# MRS4 (Mitochondrial RNA-splicing protein MRS4) in Saccharomyces cerevisiae

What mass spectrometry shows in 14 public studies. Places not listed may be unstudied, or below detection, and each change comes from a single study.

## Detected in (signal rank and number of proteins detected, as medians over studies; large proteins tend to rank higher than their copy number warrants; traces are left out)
cultured cells — rank 1900 of 3800 (8 studies, middle half 1500 to 2200)

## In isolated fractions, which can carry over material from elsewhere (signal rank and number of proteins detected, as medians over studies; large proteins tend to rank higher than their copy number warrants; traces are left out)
cultured cells, mitochondria — rank 630 of 2700 (2 studies, 420 to 850)

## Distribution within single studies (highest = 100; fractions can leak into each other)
fractions of cultured cells: 3,000 g pellet 100, 1,000 g pellet 74, 6,000 g pellet 31

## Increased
oleate vs glucose as carbon source [whole cells of Saccharomyces cerevisiae strain BY4741]: 1.7× (n=4)

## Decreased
5 h vs 0 h in sporulation medium [diploid SK1 budding yeast cells]: 1.9× (n=3)
10 h vs 0 h in sporulation medium [diploid SK1 budding yeast cells]: 2.4× (n=3)
spe1 deletion vs wild type, both under 6 h nitrogen starvation [Saccharomyces cerevisiae BY4741 yeast cells]: 3.6× (n=4)
37 °C vs 23 °C in wild type [mitochondria isolated from Saccharomyces cerevisiae YPH499 cells]: 1.8× (n=4)

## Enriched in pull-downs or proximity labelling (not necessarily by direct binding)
Psd1-His vs untagged wild type [Psd1-His containing complexes from mitochondria of Saccharomyces cerevisiae]: quantified only in Psd1-His (n=4)
intermembrane space APEX vs no APEX, wild type [streptavidin pull-downs of biotinylated proteins from isolated mitochondria of Saccharomyces cerevisiae]: quantified only in WT IMS-APEX (n=4)